CTSD Cathepsin D, Homo sapiens [P07339] (entries 1 to 264 of 1585)

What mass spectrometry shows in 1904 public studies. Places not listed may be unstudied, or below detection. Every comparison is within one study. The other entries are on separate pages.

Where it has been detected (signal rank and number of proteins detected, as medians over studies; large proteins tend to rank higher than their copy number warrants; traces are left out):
retinal pigment epithelium; #2 of 7100 (1 study)
iPSC-derived microglia; #6 of 4800 (4 studies, 3 to 62)
iPSC-derived macrophages; #6 of 4500 (4 studies, 2 to 10)
microglia; #11 of 7200 (1 study)
skin-derived mast cells; #16 of 4100 (1 study)
dentate gyrus; #19 of 4900 (1 study)
circulating osteoprogenitor cells; #15 of 2900 (1 study)
SK-MEL-239 cells; #22 of 4700 (1 study)
OCI cells; #18 of 2900 (1 study)
cultured adipocytes; #27 of 6000 (1 study)
induced hepatocytes; #28 of 5900 (1 study)
lung adenocarcinoma cells; #29 of 5600 (3 studies, 10 to 71)
macrophages; #24 of 3600 (2 studies, 16 to 31)
iPSC-derived astrocytes; #35 of 6800 (4 studies, 6 to 44)
ARPE-19 cells; #40 of 6600 (2 studies, 37 to 44)
EBC-1 cells; #36 of 5000 (2 studies, 33 to 38)
iPSC-derived endothelial cells; #43 of 6700 (1 study)
adrenal gland; #42 of 6300 (3 studies, 28 to 88)
small airway; #29 of 2600 (1 study)
mammary xenograft tumor (Homo sapiens with Mus musculus); #51 of 8100 (1 study)
adrenal medulla; #28 of 2400 (1 study)
pancreatic β-like cell spheroids; #28 of 2400 (1 study)
mammary epithelial and breast cancer cell lines; #39 of 4300 (1 study)
bone marrow mesenchymal stromal cells; #44 of 4800 (2 studies, 15 to 72)
UMRC-2 cells; #31 of 2400 (1 study)
lentoid bodies; #60 of 8700 (1 study)
epithelium overlying fibroblastic foci; #33 of 2500 (1 study)
bone marrow stromal cells; #35 of 2800 (2 studies, 33 to 37)
hepatocyte-like cells; #38 of 3300 (1 study)
iPSC-derived retinal pigment epithelium; #58 of 7600 (1 study)
liver metastasis; #56 of 7000 (1 study)
intestinal organoid monolayers (Homo sapiens with microbial community); #54 of 6300 (1 study)
skin tumor; #41 of 3500 (2 studies, 30 to 52)
primary hepatocytes; #49 of 4900 (3 studies, 31 to 110)
ReN-derived astrocytes; #34 of 2300 (1 study)
skin organoid epidermis; #63 of 7100 (1 study)
HCC1937 cells; #48 of 4100 (1 study)
EGI-1 cells; #58 of 5800 (1 study)
adipose tissue mast cells; #42 of 3000 (1 study)
RCC4 cells; #62 of 6300 (1 study)
OE19 cells; #45 of 3200 (1 study)
monocyte-derived macrophages; #47 of 3400 (11 studies, middle half 24 to 65)
organotypic epidermis; #67 of 6700 (1 study)
T47D cells; #54 of 4300 (8 studies, middle half 30 to 89)
NCI-H292 cells; #37 of 2000 (1 study)
melanoma; #71 of 7300 (3 studies, 48 to 240)
hepatocyte spheroids; #47 of 3200 (3 studies, 27 to 53)
valve interstitial cells; #73 of 7600 (1 study)
skin mast cells; #46 of 2900 (1 study)
cardiac fibroblasts; #50 of 3200 (2 studies, 47 to 52)
stratum corneum; #38 of 1800 (2 studies, 30 to 47)
head and neck squamous cell carcinoma tumor; #87 of 9200 (1 study)
air-liquid interface bronchial epithelial cultures (Homo sapiens with Rhinovirus C); #41 of 1900 (1 study)
KM12C cells; #78 of 6800 (1 study)
rectal cancer; #60 of 4000 (1 study)
kidney endothelial cells; #88 of 8500 (1 study)
MDA-MB-415 cells; #61 of 4000 (1 study)
cardiac endothelial cells; #89 of 8400 (1 study)
honeycomb cyst airway; #58 of 3500 (1 study)
astrocytes (Homo sapiens with Human immunodeficiency virus 1 with Severe acute respiratory syndrome coronavirus 2); #73 of 5600 (1 study)
MDA-MB-435 cells; #44 of 2000 (1 study)
motor cortex; #55 of 3000 (1 study)
lung endothelial cells; #94 of 8500 (1 study)
liver endothelial cells; #94 of 8400 (1 study)
lung airway cells; #41 of 1500 (1 study)
astrocytes (Homo sapiens with Severe acute respiratory syndrome coronavirus 2); #80 of 5600 (1 study)
RPE1 cells; #60 of 3000 (6 studies, 18 to 110)
kidney tubular epithelial cells; #100 of 9200 (1 study)
alveoli; #41 of 1400 (1 study)
QH cells; #66 of 3500 (1 study)
granulosa cells; #70 of 4000 (4 studies, 68 to 81)
nasal epithelium ALI culture; #74 of 4300 (1 study)
tumor-associated macrophages; #78 of 4700 (2 studies, 28 to 130)
differentiated neurons; #66 of 3200 (1 study)
vitreous humor; #28 of 600 (4 studies, 12 to 58)
blood outgrowth endothelial cells; #110 of 8300 (1 study)
osteoblasts; #99 of 7100 (1 study)
intestinal epithelial cell monolayers; #88 of 5500 (1 study)
HepaRG cells; #56 of 2200 (3 studies, 37 to 57)
3D bone model; #69 of 3300 (1 study)
K029A cells; #97 of 6600 (1 study)
H4 cells; #86 of 5100 (1 study)
hepatic stellate cells; #97 of 6400 (1 study)
SK-MEL-2 cells; #99 of 6600 (1 study)
jejunal enterocytes; #96 of 6200 (1 study)
SK-MEL-28 cells; #69 of 3100 (1 study)
pancreatic cancer cell lines; #73 of 3500 (1 study)
MCF7 cells; #80 of 4100 (38 studies, middle half 56 to 140)
peripheral blood AML blasts; #94 of 5500 (1 study)
N/TERT-1 keratinocytes; #110 of 6900 (1 study)
786-O cells; #52 of 1600 (3 studies, 31 to 140)
pericytes; #110 of 6500 (1 study)
endothelial colony forming cells; #120 of 8300 (1 study)
hTERT RPE-1 cells; #110 of 7100 (3 studies, 81 to 240)
alveolar type 2 epithelial cells; #68 of 2600 (1 study)
HFFF-TERT fibroblasts (Homo sapiens with Human betaherpesvirus 5); #110 of 6200 (1 study)
HPAC cells; #66 of 2400 (3 studies, 44 to 88)
U-937 cells; #95 of 4900 (7 studies, 27 to 1200)
CD8+ T cell clones; #73 of 2800 (1 study)
dermal fibroblasts; #97 of 5000 (9 studies, middle half 67 to 160)
myospheres; #69 of 2500 (1 study)
myocardium; #74 of 2800 (1 study)
heart left ventricle; #78 of 3100 (5 studies, 56 to 150)
WM239A cells; #120 of 7200 (1 study)
Huh-7 Lunet cells; #73 of 2700 (1 study)
articular chondrocytes; #90 of 4000 (2 studies, 63 to 120)
arterial media; #37 of 670 (1 study)
lung tumor; #99 of 4700 (5 studies, 56 to 3800)
right ventricle myocardium; #75 of 2600 (1 study)
peripheral blood leukemia cells; #110 of 5600 (3 studies, 95 to 140)
HBLAK cells; #72 of 2400 (1 study)
hepatocytes; #88 of 3500 (7 studies, 35 to 160)
Calu-3 cells; #130 of 7400 (2 studies, 110 to 140)
induced neurons; #110 of 5400 (4 studies, 73 to 370)
pericytes (Homo sapiens with Severe acute respiratory syndrome coronavirus 2); #120 of 6500 (1 study)
SNU-C5 cells; #140 of 8000 (1 study)
coronary artery smooth muscle cells; #92 of 3600 (2 studies, 55 to 130)
SCC-25 cells; #88 of 3300 (1 study)
Capan-2 cells; #76 of 2400 (3 studies, 48 to 90)
cardiac microtissue; #89 of 3300 (1 study)
brain endothelial cells; #140 of 8500 (1 study)
thoracic aorta; #130 of 6800 (1 study)
AML blasts; #120 of 5800 (2 studies, 95 to 140)
SNU-387 cells; #130 of 6300 (2 studies, 64 to 190)
C3A cells; #93 of 3400 (1 study)
aqueous humor; #42 of 700 (7 studies, 30 to 76)
nasal epithelium ALI culture (Homo sapiens with Severe acute respiratory syndrome coronavirus 2); #110 of 4300 (1 study)
U251 cells; #120 of 5400 (3 studies, 43 to 160)
liver; #110 of 4700 (21 studies, middle half 66 to 160)
proximal tubular epithelial cells; #130 of 6400 (1 study)
kidney; #86 of 2700 (10 studies, middle half 63 to 150)
medulla-derived Silk-Ovarioids; #40 of 580 (1 study)
lung; #89 of 2900 (10 studies, middle half 46 to 160)
breast tumor; #95 of 3200 (9 studies, middle half 75 to 170)
SW1463 cells; #160 of 8600 (1 study)
SK-BR-3 cells; #120 of 5600 (3 studies, 96 to 180)
sweat; #51 of 920 (2 studies, 49 to 53)
left ventricle myocardium; #87 of 2700 (3 studies, 34 to 130)
vertebra; #130 of 5700 (1 study)
carotid atherosclerotic plaque; #94 of 3000 (2 studies, 83 to 100)
AGS cells; #120 of 5300 (3 studies, 90 to 160)
SaOS-2 cells; #140 of 7000 (1 study)
pancreatic ductal adenocarcinoma xenograft (Homo sapiens with Mus musculus); #91 of 2800 (1 study)
SNU-C5 cells (Homo sapiens with Escherichia coli); #160 of 9100 (1 study)
liver microtissues; #63 of 1300 (1 study)
low-density neutrophils; #100 of 3200 (1 study)
pancreatic duct-like organoids; #130 of 5200 (2 studies, 28 to 230)
liver spheroids; #110 of 3700 (2 studies, 100 to 110)
brainstem; #110 of 4000 (1 study)
ovarian tumor; #150 of 7300 (3 studies, 110 to 190)
SU.86.86 cells; #160 of 7900 (1 study)
HMC3 cells; #160 of 8100 (2 studies, 150 to 170)
tubulointerstitium; #65 of 1300 (1 study)
trigeminal ganglion; #87 of 2300 (1 study)
aortic valve; #110 of 3800 (1 study)
HSC-6 cells; #100 of 3200 (1 study)
SW1710 cells; #92 of 2500 (1 study)
bone marrow mesenchymal progenitor cells; #110 of 3500 (1 study)
synovial fibroblasts; #86 of 2200 (3 studies, 57 to 320)
colon goblet cells; #150 of 6800 (1 study)
cartilage chondrocytes; #100 of 3100 (1 study)
lung alveoli; #77 of 1700 (1 study)
pericytes (Homo sapiens with Human immunodeficiency virus 1 with Severe acute respiratory syndrome coronavirus 2); #150 of 6500 (1 study)
PANC-1 cells; #120 of 3800 (10 studies, middle half 86 to 180)
semen; #51 of 720 (1 study)
mature scar; #72 of 1400 (1 study)
jejunal enteroids; #160 of 6700 (1 study)
gastric cancer cell lines; #170 of 7500 (1 study)
epiretinal membrane; #66 of 1200 (1 study)
cortex-derived Silk-Ovarioids; #47 of 580 (1 study)
hepatic progenitor cells; #110 of 3400 (1 study)
lung microvascular endothelial cells; #130 of 4600 (1 study)
myotubes; #99 of 2500 (3 studies, 36 to 140)
OVSAHO cells; #140 of 5000 (1 study)
pancreatic tumor; #100 of 2600 (3 studies, 51 to 110)
pancreatic islets; #140 of 4700 (3 studies, 120 to 240)
bone marrow stromal stem cells; #120 of 3700 (1 study)
THP-1 macrophages; #110 of 3200 (10 studies, middle half 68 to 260)
monocytes (Homo sapiens with Zika virus); #110 of 2800 (1 study)
left ventricle; #140 of 5000 (5 studies, 87 to 180)
triple-negative breast cancer cells; #97 of 2300 (1 study)
Huh7 cells (Homo sapiens with SARS coronavirus); #160 of 6500 (1 study)
fibroblastic foci; #92 of 2000 (2 studies, 43 to 140)
sonicate fluid; #90 of 1900 (2 studies, 54 to 120)
intracranial artery; #43 of 420 (1 study)
HepAD38 cells; #140 of 4400 (1 study)
epidermis of skin equivalent; #130 of 3700 (1 study)
testicular peritubular cells; #110 of 2600 (2 studies, 100 to 110)
colon mucosa; #130 of 3700 (4 studies, 120 to 150)
peripheral blood leukocytes; #140 of 4100 (1 study)
temporal cortex; #150 of 4800 (2 studies, 140 to 160)
CaOV3 cells; #150 of 5000 (1 study)
A-498 cells; #160 of 5300 (2 studies, 100 to 210)
bronchoalveolar lavage fluid; #94 of 1900 (4 studies, 62 to 130)
kidney tubules; #150 of 5000 (1 study)
SK-OV-3 cells; #130 of 3400 (6 studies, 55 to 420)
brown adipocytes; #120 of 3100 (1 study)
glioblastoma; #130 of 3400 (8 studies, middle half 74 to 300)
medulloblastoma; #190 of 7700 (2 studies, 150 to 230)
MCF7 and T47D cells; #190 of 7400 (1 study)
pancreatic tumor epithelium; #130 of 3200 (1 study)
KGN cells; #140 of 4100 (3 studies, 120 to 340)
astrocytes; #140 of 4000 (3 studies, 49 to 210)
glioblastoma stem cells; #120 of 2900 (2 studies, 110 to 140)
jejunal mucosa; #180 of 6400 (1 study)
craniopharyngioma; #140 of 3600 (1 study)
colorectal tumor; #140 of 4000 (5 studies, 88 to 220)
Calu-3 cells (Homo sapiens with Severe acute respiratory syndrome coronavirus 2); #200 of 7400 (4 studies, 110 to 350)
MCF10A cells; #130 of 3400 (11 studies, middle half 80 to 260)
choroid plexus organoids; #180 of 6300 (1 study)
OMM2.5 cells; #140 of 3400 (1 study)
embryonic stem cells; #200 of 7100 (6 studies, 100 to 760)
Hep3B2.1-7 cells; #190 of 6600 (1 study)
pelvis; #180 of 5400 (1 study)
HSMM-C3 cells; #150 of 4100 (1 study)
CD4+ CAR-T cells; #170 of 5100 (1 study)
MNT-1 cells; #180 of 5800 (2 studies, 38 to 330)
KM12SM cells; #200 of 6700 (1 study)
skin epidermis; #37 of 240 (1 study)
BT-20 cells; #190 of 6000 (2 studies, 81 to 290)
iPSC-derived dopaminergic neurons; #230 of 8800 (1 study)
VL-17A cells; #190 of 6100 (1 study)
frontal cortex; #140 of 3500 (6 studies, 110 to 240)
placenta; #97 of 1600 (3 studies, 78 to 100)
luminal progenitor cells; #190 of 5800 (1 study)
femoral artery; #150 of 3600 (1 study)
articular cartilage; #150 of 3800 (2 studies, 120 to 180)
right atrial appendage; #160 of 3900 (1 study)
hESC-derived organoids; #210 of 7200 (1 study)
inner limiting membrane; #64 of 670 (1 study)
oral squamous cell carcinoma tissue; #100 of 1700 (1 study)
synovial membrane; #210 of 7000 (1 study)
sputum; #93 of 1400 (4 studies, 83 to 330)
Huh7 cells (Homo sapiens with MERS coronavirus); #210 of 6900 (1 study)
Burkitt lymphoma tumor; #170 of 4900 (1 study)
MDA-MB-231 cells; #160 of 4200 (39 studies, middle half 100 to 420)
heart; #120 of 2400 (6 studies, 90 to 240)
OMM2.3 cells; #140 of 3300 (1 study)
gastric tumor tissue; #97 of 1500 (1 study)
iPSC-derived astrocytes (Homo sapiens with JC polyomavirus); #220 of 7600 (1 study)
BT-474 cells; #190 of 5800 (4 studies, 150 to 830)
enteroids; #200 of 6300 (1 study)
3D intestinal model; #83 of 1100 (1 study)
H1944 cells; #130 of 2700 (1 study)
HCCLM3 cells; #190 of 5800 (1 study)
leukemic stem/progenitor cells; #230 of 7800 (1 study)
pancreatic stroma; #120 of 2000 (1 study)
urinary bladder; #140 of 3100 (2 studies, 110 to 180)
lymph node; #120 of 2000 (1 study)
exocrine pancreas parenchyma; #130 of 2500 (1 study)
aortic endothelial cells; #210 of 6100 (2 studies, 100 to 310)
intrahepatic cholangiocarcinoma cell lines; #140 of 2700 (1 study)
vertebral bone marrow; #73 of 760 (1 study)
metastatic pancreatic ductal adenocarcinoma tumor; #220 of 7000 (1 study)
tear fluid; #120 of 2100 (8 studies, middle half 100 to 130)
skull; #170 of 4200 (2 studies, 150 to 190)
SUM159PT cells; #200 of 5600 (6 studies, 83 to 470)
skeletal muscle myotubes; #160 of 3400 (2 studies, 130 to 180)
medulloblastoma tumor; #240 of 8300 (1 study)
RPTEC/TERT1 cells; #160 of 3300 (2 studies, 130 to 180)
UPMD2 cells; #150 of 3200 (1 study)
BT40 cells; #180 of 4600 (1 study)
HepG2 cells; #210 of 6000 (20 studies, middle half 180 to 290)
stem cell-derived islets; #190 of 4700 (1 study)